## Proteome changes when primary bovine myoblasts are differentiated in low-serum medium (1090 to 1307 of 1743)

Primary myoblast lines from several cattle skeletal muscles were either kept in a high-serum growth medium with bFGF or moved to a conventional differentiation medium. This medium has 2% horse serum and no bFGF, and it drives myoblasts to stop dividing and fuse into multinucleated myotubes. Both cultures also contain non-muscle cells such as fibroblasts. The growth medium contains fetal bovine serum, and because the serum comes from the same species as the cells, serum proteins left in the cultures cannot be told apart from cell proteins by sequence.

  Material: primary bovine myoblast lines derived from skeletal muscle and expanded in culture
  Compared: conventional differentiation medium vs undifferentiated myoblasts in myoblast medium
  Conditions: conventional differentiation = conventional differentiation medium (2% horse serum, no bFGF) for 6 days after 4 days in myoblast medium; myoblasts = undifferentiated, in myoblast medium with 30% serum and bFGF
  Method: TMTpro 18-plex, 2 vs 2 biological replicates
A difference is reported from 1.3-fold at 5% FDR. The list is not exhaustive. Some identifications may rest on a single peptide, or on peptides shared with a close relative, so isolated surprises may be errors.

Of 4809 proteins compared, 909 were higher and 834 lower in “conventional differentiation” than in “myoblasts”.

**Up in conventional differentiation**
Gene,Protein,Fold,q
COMT,Catechol O-methyltransferase,1.7×,0.01
ARHGAP10,Rho GTPase-activating protein 10,1.7×,0.01
ARB2A,Family with sequence similarity 172 member A,1.7×,0.04
SLC25A24,Mitochondrial adenyl nucleotide antiporter SLC25A24,1.7×,0.01
PDHA1,"Pyruvate dehydrogenase E1 component subunit alpha, somatic form, mitochondrial",1.7×,0.01
CS,"Citrate synthase, mitochondrial",1.7×,0.02
MTCH2,Mitochondrial carrier homolog 2,1.7×,0.01
NAXD,ATP-dependent (S)-NAD(P)H-hydrate dehydratase,1.7×,0.01
MTRF1L,"Peptide chain release factor 1-like, mitochondrial",1.7×,0.01
NDUFS8,"NADH dehydrogenase [ubiquinone] iron-sulfur protein 8, mitochondrial",1.7×,0.01
CD248,CD248 molecule,1.7×,0.02
IDH3A,Isocitrate dehydrogenase,1.7×,0.01
SEPTIN11,Septin-11,1.7×,0.01
DAG1,Dystroglycan 1,1.7×,0.02
GNAS,Guanine nucleotide-binding protein G(s) subunit alpha isoforms short,1.7×,0.01
SCARA5,Scavenger receptor class A member 5,1.7×,0.02
MGST1,Microsomal glutathione S-transferase 1,1.7×,0.02
PRKCA,Protein kinase C alpha type,1.7×,0.01
PYGM,"Alpha-1,4 glucan phosphorylase",1.7×,0.01
THSD1,Thrombospondin type-1 domain-containing protein 1,1.7×,0.03
NDUFA2,NADH dehydrogenase [ubiquinone] 1 alpha subcomplex subunit 2,1.7×,0.02
PLXNA1,Plexin A1,1.7×,0.02
NUTF2,Nuclear transport factor 2,1.7×,0.02
SUOX,Sulfite oxidase,1.7×,0.01
TNNT1,"Troponin T, slow skeletal muscle",1.7×,0.01
LMO7,LIM domain 7,1.6×,0.02
SUSD2,Sushi domain containing 2,1.6×,0.02
EPB41L2,Erythrocyte membrane protein band 4.1 like 2,1.6×,0.01
WDR91,WD repeat-containing protein 91,1.6×,0.03
CTDSP1,CTD small phosphatase 1,1.6×,0.02
LONP1,"Lon protease homolog, mitochondrial",1.6×,0.02
CYB5B,Cytochrome b5 type B,1.6×,0.05
TXNDC12,Thioredoxin domain-containing protein 12,1.6×,0.01
CMTM6,CKLF like MARVEL transmembrane domain containing 6,1.6×,0.02
A0A3Q1LIA1,PTTG1 interacting protein,1.6×,0.01
CLTB,Clathrin light chain B,1.6×,0.01
GALT,Galactose-1-phosphate uridylyltransferase,1.6×,0.03
ABLIM3,Actin binding LIM protein family member 3,1.6×,0.02
HADHA,HADHA protein,1.6×,0.02
THNSL1,Threonine synthase like 1,1.6×,0.01
PLEKHA4,Pleckstrin homology domain containing A4,1.6×,0.03
ACTB,"Actin, cytoplasmic 1",1.6×,0.02
NECTIN2,Nectin cell adhesion molecule 2,1.6×,0.01
VAPA,Vesicle-associated membrane protein-associated protein A,1.6×,0.04
SUCLG1,"Succinate--CoA ligase [ADP/GDP-forming] subunit alpha, mitochondrial",1.6×,0.02
SULT1A1,Sulfotransferase 1A1,1.6×,0.03
COX6B1,Cytochrome c oxidase subunit 6B1,1.6×,0.01
CAPN1,Calpain-1 catalytic subunit,1.6×,0.02
IFT122,Intraflagellar transport 122,1.6×,0.02
A0A3S5ZPX3,Mitogen-activated protein kinase kinase 2,1.6×,0.01
SLC43A2,Large neutral amino acids transporter small subunit 4,1.6×,0.04
ARPC4,Actin-related protein 2/3 complex subunit 4,1.6×,0.03
MAN2C1,Mannosidase alpha class 2C member 1,1.6×,0.02
ACADVL,"Very long-chain specific acyl-CoA dehydrogenase, mitochondrial",1.6×,0.01
MAP4,Microtubule-associated protein,1.6×,0.01
A0A3Q1M0X8,Vacuolar protein sorting 13 homolog C,1.6×,0.01
PDHB,"Pyruvate dehydrogenase E1 component subunit beta, mitochondrial",1.6×,0.02
ERBB2,Receptor protein-tyrosine kinase,1.6×,0.03
CDH11,Cadherin 11,1.6×,0.02
PAFAH1B3,Platelet-activating factor acetylhydrolase IB subunit alpha1,1.6×,0.03
PCK2,"Phosphoenolpyruvate carboxykinase 2, mitochondrial",1.6×,0.02
CAMLG,Calcium signal-modulating cyclophilin ligand,1.6×,0.03
SYNE3,Spectrin repeat containing nuclear envelope family member 3,1.6×,0.02
ERI3,ERI1 exoribonuclease 3,1.6×,0.01
ARMC10,Armadillo repeat containing 10,1.6×,0.01
SH3D19,SH3 domain containing 19,1.6×,0.03
SNX8,Sorting nexin-8,1.6×,0.02
GPSM1,G protein signaling modulator 1,1.6×,0.02
COA3,"Cytochrome c oxidase assembly factor 3 homolog, mitochondrial",1.6×,0.02
ERP44,Endoplasmic reticulum resident protein 44,1.6×,0.02
UBA7,Ubiquitin like modifier activating enzyme 7,1.6×,0.02
MGST3,"Glutathione S-transferase 3, mitochondrial",1.6×,0.01
CTSC,Dipeptidyl peptidase 1,1.6×,0.02
PRDX3,"Thioredoxin-dependent peroxide reductase, mitochondrial",1.6×,0.01
ROR2,Receptor protein-tyrosine kinase,1.6×,0.02
B3GLCT,Beta 3-glucosyltransferase,1.6×,0.03
SPATS2L,Spermatogenesis associated serine rich 2 like,1.6×,0.02
PAWR,Pro-apoptotic WT1 regulator,1.6×,0.02
CRAT,Carnitine O-acetyltransferase,1.6×,0.01
ITPR3,"Inositol 1,4,5-trisphosphate-gated calcium channel ITPR3",1.6×,0.03
TMED3,Transmembrane p24 trafficking protein 3,1.6×,0.02
HSPE1,"10 kDa heat shock protein, mitochondrial",1.6×,0.02
A0A3Q1MT97,Integrin subunit alpha 8,1.6×,0.04
A0A3Q1MEF6,Pecanex 2,1.6×,0.03
ATG9A,Autophagy-related protein 9A,1.6×,0.02
NDUFA7,NADH dehydrogenase [ubiquinone] 1 alpha subcomplex subunit 7,1.6×,0.02
A0A3Q1MR20,Receptor expression-enhancing protein,1.6×,0.02
ABHD10,"Palmitoyl-protein thioesterase ABHD10, mitochondrial",1.6×,0.01
ANXA2,Annexin A2,1.6×,0.04
BROX,BRO1 domain and CAAX motif containing,1.6×,0.02
PRPF38B,Pre-mRNA processing factor 38B,1.6×,0.02
NDUFS4,"NADH dehydrogenase [ubiquinone] iron-sulfur protein 4, mitochondrial",1.6×,0.01
JPH1,Junctophilin,1.6×,0.02
DIP2C,Disco interacting protein 2 homolog C,1.6×,0.03
MSRA,Mitochondrial peptide methionine sulfoxide reductase,1.6×,0.02
TMEM63A,Transmembrane protein 63A,1.6×,0.02
A0A3Q1LQH5,Erythrocyte membrane protein band 4.1 like 1,1.6×,0.03
EHBP1L1,EH domain binding protein 1 like 1,1.6×,0.02
DDAH1,"N(G),N(G)-dimethylarginine dimethylaminohydrolase 1",1.6×,0.02
HSPA2,Heat shock 70kDa protein 1A,1.6×,0.01
A0A3Q1M537,Chromosome 10 C15orf48 homolog,1.6×,0.02
SGCA,Sarcoglycan alpha,1.6×,0.02
A0A3Q1M0F5,Cytoglobin,1.6×,0.03
RAI14,Retinoic acid induced 14,1.6×,0.02
AK1,Adenylate kinase isoenzyme 1,1.6×,0.03
FECH,"Ferrochelatase, mitochondrial",1.6×,0.02
ANTXR1,ANTXR cell adhesion molecule 1,1.6×,0.02
NIPSNAP2,Glioblastoma amplified sequence,1.6×,0.02
A0A3Q1LQI3,Plexin B2,1.6×,0.01

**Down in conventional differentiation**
Gene name,Name,Fold,q
KLHDC4,Kelch domain containing 4,1.6×,0.02
RALY,RALY heterogeneous nuclear ribonucleoprotein,1.6×,0.02
RPL4,Large ribosomal subunit protein uL4,1.6×,0.02
UTP4,UTP4 small subunit processome component,1.6×,0.02
SCAF1,SR-related CTD associated factor 1,1.6×,0.04
ABCF1,ATP binding cassette subfamily F member 1,1.6×,0.01
CSE1L,Exportin-2,1.6×,0.02
NONO,Non-POU domain containing octamer binding,1.6×,0.02
A0A3Q1LQX2,Uncharacterized protein,1.6×,0.02
RIF1,Replication timing regulatory factor 1,1.6×,0.03
SRSF3,Serine/arginine-rich splicing factor 3,1.6×,0.02
PTGES3,Prostaglandin E synthase 3,1.6×,0.02
GMPS,Guanine monophosphate synthase,1.6×,0.02
ELP2,Elongator acetyltransferase complex subunit 2,1.6×,0.04
IL18R1,Interleukin 18 receptor 1,1.6×,0.02
F1MM79,Glutaminase,1.6×,0.02
BZW2,Basic leucine zipper and W2 domains 2,1.6×,0.02
NRDC,Nardilysin convertase,1.6×,0.02
SRSF5,SFRS5 protein,1.6×,0.02
NSD1,Nuclear receptor binding SET domain protein 1,1.6×,0.02
EIF3B,Eukaryotic translation initiation factor 3 subunit B,1.6×,0.02
RNASEH2B,Ribonuclease H2 subunit B,1.6×,0.02
PCBP1,Poly(rC)-binding protein 1,1.6×,0.04
EIF3I,Eukaryotic translation initiation factor 3 subunit I,1.6×,0.02
RBBP5,"RB binding protein 5, histone lysine methyltransferase complex subunit",1.6×,0.02
A0A3Q1M177,LUC7 like,1.6×,0.02
NDRG1,Protein NDRG1,1.6×,0.02
DNTTIP2,Deoxynucleotidyltransferase terminal-interacting protein 2,1.6×,0.02
RPL27A,Large ribosomal subunit protein uL15,1.6×,0.02
CERS5,Ceramide synthase 5,1.6×,0.02
TIAL1,TIA1 cytotoxic granule associated RNA binding protein like 1,1.6×,0.02
SNW1,SNW domain-containing protein 1,1.6×,0.02
SMARCA5,"SWI/SNF related, matrix associated, actin dependent regulator of chromatin, subfamily a, member 5",1.6×,0.02
RPL18A,Large ribosomal subunit protein eL20,1.6×,0.02
NAA25,"N(alpha)-acetyltransferase 25, NatB auxiliary subunit",1.6×,0.03
FKBP1A,Peptidyl-prolyl cis-trans isomerase FKBP1A,1.6×,0.02
PPIL4,Peptidyl-prolyl cis-trans isomerase,1.6×,0.03
A0A3Q1LNQ9,LIM and senescent cell antigen-like-containing domain protein,1.6×,0.03
DHX33,DEAH-box helicase 33,1.6×,0.05
CCN2,CCN family member 2,1.5×,0.05
HNRNPU,Heterogeneous nuclear ribonucleoprotein U,1.5×,0.02
RPS15,Small ribosomal subunit protein uS19,1.5×,0.02
DBR1,Debranching RNA lariats 1,1.5×,0.03
RPS26,Small ribosomal subunit protein eS26,1.5×,0.02
RBM28,RNA binding motif protein 28,1.5×,0.04
GLG1,Golgi glycoprotein 1,1.5×,0.02
ZC3HAV1,"Zinc finger CCCH-type containing, antiviral 1",1.5×,0.02
ACTL6A,ACTL6A protein,1.5×,0.02
EEF1B,Elongation factor 1-beta,1.5×,0.02
TTC17,Tetratricopeptide repeat domain 17,1.5×,0.03
SRP14,Signal recognition particle 14 kDa protein,1.5×,0.02
SCAF11,SR-related CTD associated factor 11,1.5×,0.02
A0A3Q1MH54,Caseinolytic mitochondrial matrix peptidase chaperone subunit,1.5×,0.02
PACSIN2,Protein kinase C and casein kinase substrate in neurons 2,1.5×,0.02
EIF2AK2,Eukaryotic translation initiation factor 2-alpha kinase 2,1.5×,0.02
KIFBP,KIF-binding protein,1.5×,0.04
SACS,Sacsin molecular chaperone,1.5×,0.03
SRRT,Serrate RNA effector molecule homolog,1.5×,0.02
RCL1,RNA 3'-terminal phosphate cyclase-like protein,1.5×,0.04
A0A3Q1MWE7,Thyroid hormone receptor interactor 13,1.5×,0.02
SNRPD2,Small nuclear ribonucleoprotein Sm D2,1.5×,0.02
A0A3Q1NET6,Ribosomal RNA processing 1,1.5×,0.03
NDRG3,Protein NDRG3,1.5×,0.02
PUF60,Poly(U)-binding-splicing factor PUF60,1.5×,0.02
GTPBP10,GTP-binding protein 10,1.5×,0.02
HSPA14,Heat shock 70 kDa protein 14,1.5×,0.02
UCK2,Uridine-cytidine kinase,1.5×,0.03
TAP1,TAP1 protein,1.5×,0.02
EIF3A,Eukaryotic translation initiation factor 3 subunit A,1.5×,0.02
PARP16,Poly [ADP-ribose] polymerase,1.5×,0.02
CCT3,T-complex protein 1 subunit gamma,1.5×,0.02
MAP3K7,Mitogen-activated protein kinase kinase kinase 7,1.5×,0.03
STAMBP,STAM binding protein,1.5×,0.02
SYNCRIP,Synaptotagmin binding cytoplasmic RNA interacting protein,1.5×,0.02
F1N7K4,Zinc finger CCHC domain-containing protein 17,1.5×,0.03
MED1,Mediator of RNA polymerase II transcription subunit 1,1.5×,0.03
POLR1A,DNA-directed RNA polymerase subunit,1.5×,0.03
FOXK1,Forkhead box K1,1.5×,0.03
CENPC,Centromere protein C,1.5×,0.03
NMT1,Glycylpeptide N-tetradecanoyltransferase 1,1.5×,0.02
ADGRE5,Adhesion G protein-coupled receptor E5,1.5×,0.05
SNRPC,U1 small nuclear ribonucleoprotein C,1.5×,0.02
GGCT,Gamma-glutamylcyclotransferase,1.5×,0.04
A0A3Q1MCZ2,RRM domain-containing protein,1.5×,0.04
TRIR,Telomerase RNA component interacting RNase,1.5×,0.02
XRN2,5'-3' exoribonuclease,1.5×,0.02
CDC40,Cell division cycle 40,1.5×,0.05
DPP9,Dipeptidyl peptidase 9,1.5×,0.03
DHRS1,Dehydrogenase/reductase (SDR family) member 1,1.5×,0.02
FNBP1L,Formin binding protein 1 like,1.5×,0.04
SMURF2,E3 ubiquitin-protein ligase,1.5×,0.02
RIOK2,RIO kinase 2,1.5×,0.03
RRP1B,Ribosomal RNA processing 1B,1.5×,0.03
PCYT1A,"Phosphate cytidylyltransferase 1, choline, alpha",1.5×,0.04
CTSK,Cathepsin K,1.5×,0.03
EIF3J,Eukaryotic translation initiation factor 3 subunit J,1.5×,0.02
KAT8,Histone acetyltransferase,1.5×,0.03
FABP5,Fatty acid-binding protein 5,1.5×,0.03
CLIP2,CAP-Gly domain containing linker protein 2,1.5×,0.02
TXLNA,Taxilin alpha,1.5×,0.03
DIMT1,Dimethyladenosine transferase,1.5×,0.03
PAICS,Phosphoribosylaminoimidazole carboxylase,1.5×,0.04
DDX54,ATP-dependent RNA helicase DDX54,1.5×,0.02
RBM45,RBM45 protein,1.5×,0.02
U2SURP,U2 snRNP associated SURP domain containing,1.5×,0.02
RPAP3,RNA polymerase II associated protein 3,1.5×,0.04
PDS5A,PDS5 cohesin associated factor A,1.5×,0.03
A0A3Q1MCY4,Cordon-bleu WH2 repeat protein like 1,1.5×,0.02
MAP7D3,MAP7 domain containing 3,1.5×,0.02